Title: Drosophila melanogaster Nepl19 (Neprilysin-like 19)

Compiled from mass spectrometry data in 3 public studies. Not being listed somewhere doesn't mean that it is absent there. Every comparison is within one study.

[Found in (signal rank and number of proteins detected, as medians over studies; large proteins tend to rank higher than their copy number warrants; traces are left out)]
  prepupa; rank 1800 of 6900 (1 study)
  larva; rank 1600 of 5000 (1 study)
  whole body; rank 2000 of 4300 (2 studies, 1300 to 2600)